Sus scrofa XP_020942250.1 – eukaryotic peptide chain release factor GTP-binding subunit ERF3A isoform X2

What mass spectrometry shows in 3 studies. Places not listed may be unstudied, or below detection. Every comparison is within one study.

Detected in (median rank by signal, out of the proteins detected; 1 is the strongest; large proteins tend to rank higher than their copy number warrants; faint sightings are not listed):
muscle satellite cells	no. 520 of 2700 (1 study)
skeletal muscle	no. 860 of 1800 (2 studies, 800 to 910)
skeletal muscle (thigh)	no. 890 of 1700 (1 study)
skeletal muscle (upper arm)	no. 880 of 1600 (1 study)